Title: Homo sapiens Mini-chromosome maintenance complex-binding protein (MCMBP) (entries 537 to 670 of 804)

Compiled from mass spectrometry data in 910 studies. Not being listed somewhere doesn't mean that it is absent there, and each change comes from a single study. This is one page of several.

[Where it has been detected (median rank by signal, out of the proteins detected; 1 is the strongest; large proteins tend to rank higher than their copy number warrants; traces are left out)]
  pancreas; #4200 of 6200 (1 study)
  pancreatic islets; #4400 of 6900 (1 study)
  midbrain organoids; #4200 of 6300 (1 study)
  exocrine pancreas; #4400 of 6700 (1 study)
  transplanted colon organoids; #4400 of 6700 (1 study)
  colon goblet cells; #4400 of 6800 (1 study)
  thoracic aorta; #4500 of 6800 (1 study)
  N/TERT-1 keratinocytes; #4600 of 6900 (1 study)
  hepatic stellate cells; #4500 of 6400 (1 study)
  iPSC-derived dopaminergic neurons; #5900 of 8800 (1 study)

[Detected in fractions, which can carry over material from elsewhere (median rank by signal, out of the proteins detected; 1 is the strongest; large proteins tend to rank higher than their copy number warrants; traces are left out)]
  HEK293 cells, cytosol; #430 of 3500 (1 study)
  HCT116 cells, cytoplasm; #630 of 3000 (2 studies, 330 to 940)
  fibroblasts, cytosol; #930 of 6100 (1 study)
  fibroblasts, cytosol (Homo sapiens with Murine respirovirus); #920 of 5900 (1 study)
  MOLM-13 cells, mitochondria; #570 of 2100 (1 study)
  HEK293 cells, soluble fraction; #880 of 4300 (1 study)
  MDA-MB-231 cells, cytosol; #1100 of 4200 (1 study)
  HEK293F cells, nucleus; #1300 of 5100 (1 study)
  colorectal cancer cell lines, culture medium; #1200 of 4100 (1 study)
  IMR-90 cells, soluble fraction; #1600 of 7100 (1 study)
  pancreatic cancer cell lines, culture medium; #1200 of 4100 (1 study)
  HEK293F cells, cytoplasm; #1400 of 5700 (1 study)
  BLaER1 cells, chromatin; #1300 of 4800 (1 study)
  K562 cells, NP-40-soluble fraction; #1400 of 5400 (1 study)
  Huh7 cells, cytoplasm; #1600 of 5700 (1 study)
  HEK293T cells, microsomes; #1800 of 6400 (1 study)

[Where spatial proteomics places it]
  cytosol (UniProt gives nucleus); U2OS cells, Flp-In 293 cells, SGBS preadipocytes, CFBE41o- cells, A549 cells

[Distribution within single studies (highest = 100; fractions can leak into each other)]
  haematopoietic and lymphoid cancer cell lines 100, prostate cancer cell lines 72, soft tissue cancer cell lines 65, liver cancer cell lines 64, down to autonomic ganglia cancer cell lines 46
  liver sinusoidal endothelial cells 100, Kupffer cells 48, hepatic stellate cells 15
  induced pluripotent stem cells 100, embryoid bodies 98, foreskin fibroblasts 56
  Caki-1 cells 100, ACHN cells 68, ECRF24 cells 64, Caki-2 cells 42, down to A-498 cells 21
  OCI-AML5 cells 100, SKM-1 cells 100, EOL-1 cells 100, THP-1 cells 99, down to MM1 cells 39
  SK-MEL-1 cells 100, SH-4 cells 96, RPMI-7951 cells 58, A375 cells 57, down to SK-MEL-3 cells 32
  COR-L24 cells 100, KYSE-270 cells 81, SU.86.86 cells 46, TT cells 26
  embryonic stem cells 100, 2102Ep cells 72
  HEK293T cells 100, CAL-33 cells 63, Jurkat cells 46, SK-N-AS cells 43
  HCT116 cells 100, HEK293T cells 68, RPE1 cells 54, U2OS cells 44
  HLE cells 100, PH5CH hepatocytes 94, HuH-1 cells 65, HLF cells 62, down to SNU-182 cells 28
  A431 cells 100, SK-MEL-147 cells 99, NCI-H1975 cells 95, NCI-H2030 cells 90, down to K562 cells 45
  PANC-1 cells 100, MIA PaCa-2 cells 80, SW1990 cells 59, HPAC cells 58, down to AsPC-1 cells 45
  HLE cells 100, PH5CH cells 93, HuH-1 cells 65, HLF cells 62, down to SNU-182 cells 28
  ES-2 cells 100, A2780 cells 87, CaOV3 cells 75, IGROV1 cells 75, down to KURAMOCHI cells 35
  fractions of neural stem cells: cytosol 100, whole 86, nucleus 24
  MDA-MB-231 cells 100, MCF10A cells 95, BT-549 cells 34
  fractions of HEK293T cells: whole 100, microsomes 69, REEP5-positive ER membrane vesicles 56
  fractions of MDA-MB-231 cells: small extracellular vesicles 100, blebbisomes 85, motile vesicles 66, large extracellular vesicles 45

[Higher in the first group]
  primary B cells isolated from human peripheral blood and cultured | EBV infection (2 days) vs uninfected | 1.5× (n=3)
  primary B cells isolated from human peripheral blood and cultured | EBV infection (4 days) vs uninfected | 2.1× (n=3)
  primary B cells isolated from human peripheral blood and cultured | EBV infection (7 days) vs uninfected | 1.5× (n=3)
  sorted CD14++CD16- classical blood monocytes of adults | ARDS vs healthy control | 6.3× (n=4)
  surgically resected breast tissue from patients with triple-negative breast cancer | triple-negative breast tumor vs matched adjacent non-tumor tissue | 2.5× (n=9)
  colon tissue from colorectal cancer patients | colorectal cancer tumor vs adjacent normal tissue | 1.7× (n=45)
  colorectal carcinoma tissue vs colorectal adenoma tissue | colorectal cancer vs adenoma | 1.6× (n=30)
  mitochondria isolated from human HEK293 cells | MG132 vs untreated, in wild type | 2× (n=3)
  human HEK293T cells | MG132 vs DMSO in complete medium | 1.6× (n=4)
  human HEK293T cells | MLN4924 vs DMSO in complete medium | 1.7× (n=4)
  human HEK293T cells | MG132 vs DMSO in cysteine-free medium | 2× (n=4)
  human HEK293T cells | MLN4924 vs DMSO in cysteine-free medium | 1.7× (n=4)
  hepatic progenitor cells (day 9 of differentiation) derived from human embryonic stem cells | HNF4A DNA-binding domain deletion vs wild type, at day 9 | 2.2× (n=4)
  immature hepatocytes (day 16 of differentiation) derived from human embryonic stem cells | HNF4A DNA-binding domain deletion vs wild type, at day 16 | 1.7× (n=4)
  human HFF-1 foreskin fibroblasts | HCMV infection (72 h) vs mock, in wild-type cells | 1.7× (n=4)
  human K029A melanoma cells | chronic BRAF-inhibitor resistant vs parental, both DMSO-treated | 1.5× (n=3)
  human K029A melanoma cells | pitavastatin plus GGPP vs pitavastatin alone, in BRAF-inhibitor resistant cells | 1.4× (n=3)
  liver tissue from patients with hepatocellular carcinoma | hepatocellular carcinoma tumor vs adjacent non-tumor tissue | 3.1× (n=124)
  human PaTu-8902 pancreatic cancer cells | 5 uM brequinar (7 days) vs DMSO | 1.3× (n=3)
  human RD embryonal rhabdomyosarcoma cells | STAU1 knockdown vs control | 1.6× (n=3)
  human induced pluripotent stem cell-derived retinal pigment epithelium monolayers | 12 h after enzymatic dissociation vs undissociated monolayer | 1.5× (n=3)
  human induced pluripotent stem cell-derived retinal pigment epithelium monolayers | 48 h after enzymatic dissociation vs undissociated monolayer | 1.7× (n=3)
  full-thickness skin biopsies from leg wounds of healthy older adults | 2 days after wounding vs 1 day after wounding | 9× (n=14)
  full-thickness skin biopsies from leg wounds of healthy older adults | 7 days after wounding vs 1 day after wounding | 3.5× (n=14)
  culture supernatant of human THP-1 cells | TNF plus cycloheximide (24 h) vs before treatment | 1.7× (n=4)
  chromatin fraction of human U2OS cells | H2O2 (5 min) vs untreated | 2× (n=4)

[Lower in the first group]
  human 1BR3-hTERT immortalized fibroblasts | 6 Gy irradiation (48 h) vs untreated, in PBRM1 knockout cells | 2.5× (n=2)
  human A375 melanoma cells | vemurafenib (24 h) vs untreated | 2.1× (n=3)
  human A375 melanoma cells | CR-1-31-B (10 nM, 36 h) vs DMSO | 1.6× (n=4)
  human A431 epidermoid carcinoma cells | gefitinib (48 h) vs untreated, both with control siRNA | 1.3× (n=3)
  human A549 lung adenocarcinoma cells pre-treated with interferon alpha | RTCB knockout vs non-targeting control, both pre-treated with interferon alpha | 1.6× (n=4)
  human A549 lung adenocarcinoma cells | bleomycin (60 ug/mL, 72 h) vs DMSO control | 2× (n=5)
  human A549 lung carcinoma cells | 4 Gy ionizing radiation vs unirradiated, both control siRNA | 2.1× (n=3)
  human A673 Ewing sarcoma cells with doxycycline-inducible EWSR1-FLI1 shRNA | doxycycline-induced EWSR1-FLI1 knockdown vs untreated | 2× (n=3)
  human ASC/TERT1 adipose-derived mesenchymal stem cells carrying an empty vector | osteogenic induction for 14 days vs growth medium (day 0), mock control cells | 1.5× (n=3)
  human BT-549 breast cancer cells vs human MCF-10A breast epithelial cells | BT-549 triple-negative breast cancer cells vs non-tumorigenic MCF-10A cells | 2.8× (n=9)
  human cerebral organoids derived from stem cells | day 70 vs day 0 of differentiation | 1.4× (n=4)
  human cerebral organoids derived from stem cells | day 120 vs day 0 of differentiation | 1.4× (n=4)
  human CHLA-25 Ewing sarcoma cells with doxycycline-inducible EWSR1-ERG shRNA | doxycycline-induced EWSR1-ERG knockdown vs untreated | 1.6× (n=3)
  10-week cortical organoids differentiated from human induced pluripotent stem cells vs human induced pluripotent stem cells (UCLiOO017-A-1 line) | cortical organoids (IDMA medium) vs undifferentiated iPSCs | 4.1× (n=3)
  human neural stem cells differentiated in culture for 14 days vs human neural stem cells in culture | 14 days of differentiation (PBS) vs undifferentiated | 1.8× (n=3)
  embryoid bodies differentiated from human HS980 embryonic stem cells vs human HS980 embryonic stem cells | embryoid body differentiation vs undifferentiated stem cells | 1.3× (n=3)
  FACS-sorted erythroid cells from in vitro differentiation of human CD34+ hematopoietic stem and progenitor cells | orthochromatic stage vs polychromatophilic stage | 2× (n=4)
  human EW-22 Ewing sarcoma cells with doxycycline-inducible EWSR1-FLI1 shRNA | doxycycline-induced EWSR1-FLI1 knockdown vs untreated | 1.9× (n=3)
  human EW-3 Ewing sarcoma cells with doxycycline-inducible EWSR1-ERG shRNA | doxycycline-induced EWSR1-ERG knockdown vs untreated | 1.6× (n=3)
  human HCC827 lung adenocarcinoma cells | gefitinib-resistant HCC827/GR vs parental HCC827 | 1.6× (n=3)
  human HCCLM3 hepatocellular carcinoma cells | TGFB1 (10 ng/mL, 48 h) vs untreated | 1.7× (n=3)
  human HCT116 colorectal cancer cells | CSC-enriched spheroids in serum-free 3D culture vs adherent parental cells in serum-containing medium | 3× (n=3)
  human HEK293 cells | MRPS31 knockout vs wild type | 1.9× (n=4)
  human HEK293T cells | cPDS vs untreated | 1.7× (n=5)
  human hematopoietic stem cells cultured ex vivo | day 11 vs day 7 of culture | 2.1× (n=4)
  human HMC3 microglial cells | narciclasine (24 h) vs DMSO | 1.7× (n=3)
  human HMC3 microglial cells | Torin2 (24 h) vs DMSO | 1.9× (n=3)
  human HT-1080 fibrosarcoma cells | miR-940 overexpression vs control pre-miR transfection | 1.9× (n=4)
  human HT29 colorectal cancer cells | PHD2 and GSTP1 double knockout vs control | 2.2× (n=3)
  human hTERT RPE-1 retinal pigment epithelial cells | ionizing radiation-induced senescence vs proliferating cells | 4.3× (n=4)
  human imBMEP-A immortalized bone marrow erythroid progenitor cells | day 7 vs day 0 of differentiation | 3.6× (n=8)
  NP-40-insoluble fraction of human IMR90 lung fibroblasts | replicative senescent vs proliferative | 1.6× (n=4)
  NP-40-insoluble fraction of human IMR90 lung fibroblasts | replicative senescent vs proliferative, both ATP-supplemented | 1.6× (n=4)
  NP-40-soluble fraction of human IMR90 lung fibroblasts | replicative senescent vs proliferative | 1.8× (n=4)
  NP-40-soluble fraction of human IMR90 lung fibroblasts | replicative senescent vs proliferative, both ATP-supplemented | 1.8× (n=4)
  total lysate of human IMR90 lung fibroblasts | replicative senescent vs proliferative | 1.7× (n=4)
  proliferative early-passage human IMR90 lung fibroblasts | Inflachromene (5 days) vs untreated | 3.3× (n=3)
  proliferative early-passage human IMR90 lung fibroblasts | serum starvation (0.01% FBS, 1 day) vs complete medium | 2.3× (n=3)
  induced hepatocytes differentiated from human iPSCs in culture vs human induced pluripotent stem cells | induced hepatocytes vs iPSCs, both control | 4.2× (n=5)
  human hiPSC-derived Ngn2-induced neurons vs human hiPSCs | Ngn2-induced neurons (18 days) vs hiPSCs | 6× (n=2)
  H9 human embryonic stem cells differentiating into induced neurons by NGN2 induction | day 4 vs day 0 of neuronal differentiation | 1.6× (n=2)
  H9 human embryonic stem cells differentiating into induced neurons by NGN2 induction | day 6 vs day 0 of neuronal differentiation | 1.7× (n=2)
  H9 human embryonic stem cells differentiating into induced neurons by NGN2 induction | day 8 vs day 0 of neuronal differentiation | 2× (n=2)
  H9 human embryonic stem cells differentiating into induced neurons by NGN2 induction | day 10 vs day 0 of neuronal differentiation | 2.1× (n=2)
  H9 human embryonic stem cells differentiating into induced neurons by NGN2 induction | day 12 vs day 0 of neuronal differentiation | 2.3× (n=2)
  human iPSC-derived NGN2-induced glial-free excitatory neurons (igNeurons) differentiated from iPSCs | 9 days of differentiation vs undifferentiated iPSCs | 14× (n=3)
  human iPSC-derived NGN2-induced glial-free excitatory neurons (igNeurons) differentiated from iPSCs | day 40 neurons vs undifferentiated iPSCs | 40× (n=3)
  human iPSC-derived cells carrying doxycycline-inducible NGN2, cultured feeder-free | day 7 of neuronal induction vs undifferentiated iPSCs | 6.9× (n=3)
  human iPSC-derived cells carrying doxycycline-inducible NGN2, cultured feeder-free | day 14 of neuronal induction vs undifferentiated iPSCs | 5.3× (n=3)
  human induced pluripotent stem cells 201B7 vs human dermal fibroblasts HDF1388 in culture | iPSC 201B7 vs parental dermal fibroblasts | 12× (n=3)
  human iPSC-derived cardiomyocytes | day 60 vs day 5 of maturation, wild type | 3.7× (n=3)
  human iPSC-derived cardiomyocytes | day 60 vs day 5 of maturation, cTnC D65A mutant | 16× (n=3)
  human induced pluripotent stem cells differentiated into keratinocytes in culture | day 17 of differentiation vs day 0 | 2.5× (n=5)
  human KOLF2.1J iPSCs differentiated into neurons in culture | day 3 of neuronal differentiation vs undifferentiated iPSCs | 1.6× (n=5)
  human KOLF2.1J iPSCs differentiated into neurons in culture | day 7 of neuronal differentiation vs undifferentiated iPSCs | 9.3× (n=5)
  human KOLF2.1J iPSCs differentiated into neurons in culture | day 10 of neuronal differentiation vs undifferentiated iPSCs | 6.8× (n=5)
  human KOLF2.1J iPSCs differentiated into neurons in culture | day 14 of neuronal differentiation vs undifferentiated iPSCs | 9.5× (n=5); this study has 2 more such comparisons
  human NGN3-inducible iPSC-derived neurons (NGN3m line) differentiated in culture | day 5 vs day 0 of doxycycline-induced NGN3 differentiation | 3.3× (n=3)
  human NGN3-inducible iPSC-derived neurons (NGN3m line) differentiated in culture | day 5 vs day 3 of doxycycline-induced NGN3 differentiation | 2.3× (n=3)
  human Ff-I01 iPSCs differentiated into hepatocyte-like cells in 2D culture | day 7 of differentiation vs day 0 iPSCs | 1.8× (n=3)
  human Ff-I01 iPSCs differentiated into hepatocyte-like cells in 2D culture | day 9 of differentiation vs day 0 iPSCs | 1.9× (n=3)
  human Ff-I01 iPSCs differentiated into hepatocyte-like cells in 2D culture | day 11 of differentiation vs day 0 iPSCs | 3.5× (n=3)